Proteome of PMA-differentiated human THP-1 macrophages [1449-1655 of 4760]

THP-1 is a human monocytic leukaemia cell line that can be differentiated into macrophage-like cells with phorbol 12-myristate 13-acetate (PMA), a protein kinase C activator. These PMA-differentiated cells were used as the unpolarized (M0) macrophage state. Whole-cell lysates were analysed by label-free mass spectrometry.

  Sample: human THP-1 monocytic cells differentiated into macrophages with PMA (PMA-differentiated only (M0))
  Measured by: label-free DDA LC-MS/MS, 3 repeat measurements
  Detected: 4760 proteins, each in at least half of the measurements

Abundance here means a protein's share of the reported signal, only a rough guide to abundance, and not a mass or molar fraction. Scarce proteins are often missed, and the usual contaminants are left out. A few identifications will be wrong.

  RPS29 Small ribosomal subunit protein uS14 [P62273]	65 ppm
  FXR1 RNA-binding protein FXR1 [P51114]	65 ppm
  COPS4 COP9 signalosome complex subunit 4 [Q9BT78]	65 ppm
  OSBP Oxysterol-binding protein 1 [P22059]	65 ppm
  XPOT Exportin-T [O43592]	64 ppm
  EPS15 Epidermal growth factor receptor substrate 15 [P42566]	64 ppm
  NUP155 Nuclear pore complex protein Nup155 [O75694]	64 ppm
  ERO1A ERO1-like protein alpha [Q96HE7]	64 ppm
  ARL6IP5 PRA1 family protein 3 [O75915]	64 ppm
  ACOT7 Cytosolic acyl coenzyme A thioester hydrolase [O00154]	64 ppm
  PCYT1A Choline-phosphate cytidylyltransferase A [P49585]	64 ppm
  IDH3G Isocitrate dehydrogenase [NAD] subunit gamma, mitochondrial [P51553]	64 ppm
  DOK2 Docking protein 2 [O60496]	64 ppm
  CUL4A Cullin-4A [Q13619]	64 ppm
  STXBP3 Syntaxin-binding protein 3 [O00186]	64 ppm
  PDS5B Sister chromatid cohesion protein PDS5 homolog B [Q9NTI5]	64 ppm
  SATB1 DNA-binding protein SATB1 [Q01826]	64 ppm
  NUP62 Nuclear pore glycoprotein p62 [P37198]	64 ppm
  SF3B4 Splicing factor 3B subunit 4 [Q15427]	64 ppm
  HNRNPH2 Heterogeneous nuclear ribonucleoprotein H2 [P55795]	64 ppm
  YLPM1 YLP motif-containing protein 1 [P49750]	63 ppm
  TCOF1 Treacle protein [Q13428]	63 ppm
  SPTBN1 Spectrin beta chain, non-erythrocytic 1 [Q01082]	63 ppm
  FIP1L1 Pre-mRNA 3'-end-processing factor FIP1 [Q6UN15]	63 ppm
  DUSP23 Dual specificity protein phosphatase 23 [Q9BVJ7]	63 ppm
  H6PD GDH/6PGL endoplasmic bifunctional protein [O95479]	63 ppm
  PSMD14 26S proteasome non-ATPase regulatory subunit 14 [O00487]	63 ppm
  PGRMC2 Membrane-associated progesterone receptor component 2 [O15173]	63 ppm
  IFI35 Interferon-induced 35 kDa protein [P80217]	63 ppm
  SDSL Serine dehydratase-like [Q96GA7]	63 ppm
  CDK11B Cyclin-dependent kinase 11B [P21127]	63 ppm
  CIRBP Cold-inducible RNA-binding protein [Q14011]	62 ppm
  DFFA DNA fragmentation factor subunit alpha [O00273]	62 ppm
  ATAD1 Outer mitochondrial transmembrane helix translocase [Q8NBU5]	62 ppm
  RPS4Y1 Small ribosomal subunit protein eS4, Y isoform 1 [P22090]	62 ppm
  DUSP3 Dual specificity protein phosphatase 3 [P51452]	62 ppm
  SRI Sorcin [P30626]	62 ppm
  RTN3 Reticulon-3 [O95197]	62 ppm
  EIF3K Eukaryotic translation initiation factor 3 subunit K [Q9UBQ5]	62 ppm
  SNRPC U1 small nuclear ribonucleoprotein C [P09234]	62 ppm
  OXCT1 Succinyl-CoA:3-ketoacid coenzyme A transferase 1, mitochondrial [P55809]	62 ppm
  CRTAP Cartilage-associated protein [O75718]	62 ppm
  EMC1 ER membrane protein complex subunit 1 [Q8N766]	62 ppm
  SEC62 Translocation protein SEC62 [Q99442]	61 ppm
  DDX3Y ATP-dependent RNA helicase DDX3Y [O15523]	61 ppm
  ITGAV Integrin alpha-V [P06756]	61 ppm
  WASH2P WAS protein family homolog 2 [Q6VEQ5]	61 ppm
  TIPRL TIP41-like protein [O75663]	61 ppm
  BIN2 Bridging integrator 2 [Q9UBW5]	61 ppm
  RTN1 Reticulon-1 [Q16799]	61 ppm
  GCLC Glutamate--cysteine ligase catalytic subunit [P48506]	61 ppm
  MT-ATP8 ATP synthase F(0) complex subunit 8 [P03928]	61 ppm
  PDXDC1 Pyridoxal-dependent decarboxylase domain-containing protein 1 [Q6P996]	61 ppm
  GAPVD1 GTPase-activating protein and VPS9 domain-containing protein 1 [Q14C86]	60 ppm
  RAB3GAP1 Rab3 GTPase-activating protein catalytic subunit [Q15042]	60 ppm
  PTER N-acetyltaurine hydrolase [Q96BW5]	60 ppm
  CD81 CD81 antigen [P60033]	60 ppm
  PXN Paxillin [P49023]	60 ppm
  IRF2BP2 Interferon regulatory factor 2-binding protein 2 [Q7Z5L9]	60 ppm
  CZIB CXXC motif containing zinc binding protein [Q9NWV4]	60 ppm
  KIF21B Kinesin-like protein KIF21B [O75037]	60 ppm
  RAB35 Ras-related protein Rab-35 [Q15286]	60 ppm
  NUCB1 Nucleobindin-1 [Q02818]	60 ppm
  CKAP4 Cytoskeleton-associated protein 4 [Q07065]	60 ppm
  AAK1 AP2-associated protein kinase 1 [Q2M2I8]	60 ppm
  NAPG Gamma-soluble NSF attachment protein [Q99747]	60 ppm
  GPC4 Glypican-4 [O75487]	60 ppm
  UNC45A Protein unc-45 homolog A [Q9H3U1]	59 ppm
  IDE Insulin-degrading enzyme [P14735]	59 ppm
  LAMTOR5 Ragulator complex protein LAMTOR5 [O43504]	59 ppm
  ALDH16A1 Aldehyde dehydrogenase family 16 member A1 [Q8IZ83]	59 ppm
  PTBP3 Polypyrimidine tract-binding protein 3 [O95758]	59 ppm
  PRKCD Protein kinase C delta type [Q05655]	59 ppm
  HTATIP2 Protein HTATIP2 [Q9BUP3]	59 ppm
  NUDCD1 NudC domain-containing protein 1 [Q96RS6]	59 ppm
  TRA2A Transformer-2 protein homolog alpha [Q13595]	59 ppm
  ATOX1 Copper transport protein ATOX1 [O00244]	59 ppm
  TMX3 Protein disulfide-isomerase TMX3 [Q96JJ7]	59 ppm
  TATDN1 Deoxyribonuclease TATDN1 [Q6P1N9]	59 ppm
  STOM Stomatin [P27105]	59 ppm
  SQLE Squalene monooxygenase [Q14534]	59 ppm
  NMT1 Glycylpeptide N-tetradecanoyltransferase 1 [P30419]	59 ppm
  SAR1B Small COPII coat GTPase SAR1B [Q9Y6B6]	59 ppm
  TMED7 Transmembrane emp24 domain-containing protein 7 [Q9Y3B3]	59 ppm
  TOMM34 Mitochondrial import receptor subunit TOM34 [Q15785]	59 ppm
  RAVER1 Ribonucleoprotein PTB-binding 1 [Q8IY67]	59 ppm
  PES1 Pescadillo homolog [O00541]	59 ppm
  TOR1A Torsin-1A [O14656]	58 ppm
  POLD1 DNA polymerase delta catalytic subunit [P28340]	58 ppm
  WDFY1 WD repeat and FYVE domain-containing protein 1 [Q8IWB7]	58 ppm
  HELZ2 3'-5' exoribonuclease HELZ2 [Q9BYK8]	58 ppm
  PRMT9 Protein arginine N-methyltransferase 9 [Q6P2P2]	58 ppm
  QDPR Dihydropteridine reductase [P09417]	58 ppm
  WBP11 WW domain-binding protein 11 [Q9Y2W2]	58 ppm
  GOLGA3 Golgin subfamily A member 3 [Q08378]	58 ppm
  DRG1 Developmentally-regulated GTP-binding protein 1 [Q9Y295]	58 ppm
  KPNA2 Importin subunit alpha-1 [P52292]	58 ppm
  ADPGK ADP-dependent glucokinase [Q9BRR6]	58 ppm
  TMEM33 Transmembrane protein 33 [P57088]	58 ppm
  PNN Pinin [Q9H307]	58 ppm
  PDCD6 Programmed cell death protein 6 [O75340]	58 ppm
  RABGAP1L Rab GTPase-activating protein 1-like [Q5R372]	57 ppm
  LRCH4 Leucine-rich repeat and calponin homology domain-containing protein 4 [O75427]	57 ppm
  RAB32 Ras-related protein Rab-32 [Q13637]	57 ppm
  OGFR Opioid growth factor receptor [Q9NZT2]	57 ppm
  SLTM SAFB-like transcription modulator [Q9NWH9]	57 ppm
  CPNE3 Copine-3 [O75131]	57 ppm
  EPS15L1 Epidermal growth factor receptor substrate 15-like 1 [Q9UBC2]	57 ppm
  PFDN1 Prefoldin subunit 1 [O60925]	57 ppm
  TBC1D24 TBC1 domain family member 24 [Q9ULP9]	57 ppm
  RTCA RNA 3'-terminal phosphate cyclase [O00442]	57 ppm
  SLC20A2 Sodium-dependent phosphate transporter 2 [Q08357]	57 ppm
  ISG20L2 Interferon-stimulated 20 kDa exonuclease-like 2 [Q9H9L3]	57 ppm
  AK1 Adenylate kinase isoenzyme 1 [P00568]	57 ppm
  PITRM1 Presequence protease, mitochondrial [Q5JRX3]	57 ppm
  SLC25A11 Mitochondrial 2-oxoglutarate/malate carrier protein [Q02978]	57 ppm
  SORD Sorbitol dehydrogenase [Q00796]	57 ppm
  POP1 Ribonucleases P/MRP protein subunit POP1 [Q99575]	56 ppm
  PPM1B Protein phosphatase 1B [O75688]	56 ppm
  CD276 CD276 antigen [Q5ZPR3]	56 ppm
  ITGB7 Integrin beta-7 [P26010]	56 ppm
  PGAM5 Serine/threonine-protein phosphatase PGAM5, mitochondrial [Q96HS1]	56 ppm
  ACBD3 Golgi resident protein GCP60 [Q9H3P7]	56 ppm
  TAP1 Antigen peptide transporter 1 [Q03518]	56 ppm
  ROCK1 Rho-associated protein kinase 1 [Q13464]	56 ppm
  IDI1 Isopentenyl-diphosphate Delta-isomerase 1 [Q13907]	56 ppm
  SPCS2 Signal peptidase complex subunit 2 [Q15005]	56 ppm
  RAD50 DNA repair protein RAD50 [Q92878]	56 ppm
  RRAGA Ras-related GTP-binding protein A [Q7L523]	56 ppm
  SMG1 Serine/threonine-protein kinase SMG1 [Q96Q15]	55 ppm
  LACTB Serine beta-lactamase-like protein LACTB, mitochondrial [P83111]	55 ppm
  CCDC88B Coiled-coil domain-containing protein 88B [A6NC98]	55 ppm
  NDUFV1 NADH dehydrogenase [ubiquinone] flavoprotein 1, mitochondrial [P49821]	55 ppm
  RANBP3 Ran-binding protein 3 [Q9H6Z4]	55 ppm
  NUDT2 Bis(5'-nucleosyl)-tetraphosphatase [asymmetrical] [P50583]	55 ppm
  CUL1 Cullin-1 [Q13616]	55 ppm
  PDS5A Sister chromatid cohesion protein PDS5 homolog A [Q29RF7]	55 ppm
  ACOX1 Peroxisomal acyl-coenzyme A oxidase 1 [Q15067]	55 ppm
  ABHD14B Putative protein-lysine deacylase ABHD14B [Q96IU4]	55 ppm
  SAFB Scaffold attachment factor B1 [Q15424]	55 ppm
  STK24 Serine/threonine-protein kinase 24 [Q9Y6E0]	55 ppm
  MTREX Exosome RNA helicase MTR4 [P42285]	55 ppm
  MGST3 Glutathione S-transferase 3, mitochondrial [O14880]	55 ppm
  COL9A2 Collagen alpha-2(IX) chain [Q14055]	54 ppm
  LUC7L3 Luc7-like protein 3 [O95232]	54 ppm
  BLMH Bleomycin hydrolase [Q13867]	54 ppm
  MRPL12 Large ribosomal subunit protein bL12m [P52815]	54 ppm
  CPSF7 Cleavage and polyadenylation specificity factor subunit 7 [Q8N684]	54 ppm
  PHPT1 14 kDa phosphohistidine phosphatase [Q9NRX4]	54 ppm
  GIT2 ARF GTPase-activating protein GIT2 [Q14161]	54 ppm
  BRI3BP BRI3-binding protein [Q8WY22]	54 ppm
  CTSC Dipeptidyl peptidase 1 [P53634]	54 ppm
  PREB Guanine nucleotide-exchange factor SEC12 [Q9HCU5]	54 ppm
  C1orf50 Uncharacterized protein C1orf50 [Q9BV19]	54 ppm
  HGS Hepatocyte growth factor-regulated tyrosine kinase substrate [O14964]	54 ppm
  WNK1 Serine/threonine-protein kinase WNK1 [Q9H4A3]	54 ppm
  OSBPL8 Oxysterol-binding protein-related protein 8 [Q9BZF1]	54 ppm
  TOMM22 Mitochondrial import receptor subunit TOM22 homolog [Q9NS69]	54 ppm
  MCCC2 Methylcrotonoyl-CoA carboxylase beta chain, mitochondrial [Q9HCC0]	54 ppm
  CPM Carboxypeptidase M [P14384]	54 ppm
  NDUFA5 NADH dehydrogenase [ubiquinone] 1 alpha subcomplex subunit 5 [Q16718]	54 ppm
  PEPD Xaa-Pro dipeptidase [P12955]	54 ppm
  USP10 Ubiquitin carboxyl-terminal hydrolase 10 [Q14694]	54 ppm
  GMFB Glia maturation factor beta [P60983]	54 ppm
  COASY Bifunctional coenzyme A synthase [Q13057]	53 ppm
  IKBKG NF-kappa-B essential modulator [Q9Y6K9]	53 ppm
  ZNF207 BUB3-interacting and GLEBS motif-containing protein ZNF207 [O43670]	53 ppm
  ENY2 Transcription and mRNA export factor ENY2 [Q9NPA8]	53 ppm
  RPE Ribulose-phosphate 3-epimerase [Q96AT9]	53 ppm
  PPP1R12A Protein phosphatase 1 regulatory subunit 12A [O14974]	53 ppm
  PPM1A Protein phosphatase 1A [P35813]	53 ppm
  UBXN1 UBX domain-containing protein 1 [Q04323]	53 ppm
  LAT2 Linker for activation of T-cells family member 2 [Q9GZY6]	53 ppm
  FAM50A Protein FAM50A [Q14320]	53 ppm
  COX6C Cytochrome c oxidase subunit 6C [P09669]	53 ppm
  TM9SF2 Transmembrane 9 superfamily member 2 [Q99805]	53 ppm
  CDKN2AIP CDKN2A-interacting protein [Q9NXV6]	53 ppm
  SAMM50 Sorting and assembly machinery component 50 homolog [Q9Y512]	53 ppm
  VPS28 Vacuolar protein sorting-associated protein 28 homolog [Q9UK41]	53 ppm
  WASF2 Actin-binding protein WASF2 [Q9Y6W5]	53 ppm
  CHAMP1 Chromosome alignment-maintaining phosphoprotein 1 [Q96JM3]	53 ppm
  RNPS1 RNA-binding protein with serine-rich domain 1 [Q15287]	53 ppm
  RSU1 Ras suppressor protein 1 [Q15404]	53 ppm
  CBFB Core-binding factor subunit beta [Q13951]	53 ppm
  NUP50 Nuclear pore complex protein Nup50 [Q9UKX7]	53 ppm
  THOC2 THO complex subunit 2 [Q8NI27]	52 ppm
  LETM1 Mitochondrial proton/calcium exchanger protein [O95202]	52 ppm
  RAB27A Ras-related protein Rab-27A [P51159]	52 ppm
  BAZ1B Tyrosine-protein kinase BAZ1B [Q9UIG0]	52 ppm
  ITGAX Integrin alpha-X [P20702]	52 ppm
  PSMB7 Proteasome subunit beta type-7 [Q99436]	52 ppm
  RELA Transcription factor p65 [Q04206]	52 ppm
  DCK Deoxycytidine kinase [P27707]	52 ppm
  RPRD1B Regulation of nuclear pre-mRNA domain-containing protein 1B [Q9NQG5]	52 ppm
  CUL2 Cullin-2 [Q13617]	52 ppm
  AP3M1 AP-3 complex subunit mu-1 [Q9Y2T2]	52 ppm
  PCK2 Phosphoenolpyruvate carboxykinase [GTP], mitochondrial [Q16822]	52 ppm
  SMC4 Structural maintenance of chromosomes protein 4 [Q9NTJ3]	52 ppm
  AGO2 Protein argonaute-2 [Q9UKV8]	52 ppm
  TUBG1 Tubulin gamma-1 chain [P23258]	52 ppm
  CHCHD2 Coiled-coil-helix-coiled-coil-helix domain-containing protein 2 [Q9Y6H1]	51 ppm
  CHERP Calcium homeostasis endoplasmic reticulum protein [Q8IWX8]	51 ppm
  PHIP PH-interacting protein [Q8WWQ0]	51 ppm
  SNW1 SNW domain-containing protein 1 [Q13573]	51 ppm
  SASH1 SAM and SH3 domain-containing protein 1 [O94885]	51 ppm
  RFC4 Replication factor C subunit 4 [P35249]	51 ppm
  STX4 Syntaxin-4 [Q12846]	51 ppm